FCAMR – High affinity immunoglobulin alpha and immunoglobulin mu Fc receptor, Homo sapiens

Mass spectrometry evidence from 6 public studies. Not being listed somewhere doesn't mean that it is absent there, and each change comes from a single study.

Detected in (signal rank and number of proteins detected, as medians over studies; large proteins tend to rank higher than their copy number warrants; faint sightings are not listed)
- urine  rank 790 of 1900 (4 studies, 620 to 910)
- tonsil  rank 1700 of 5000 (1 study)

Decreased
- human Calu-3 lung adenocarcinoma cells | alpha variant SARS-CoV-2 (7 days) vs not infected | 1.3-fold (n=3)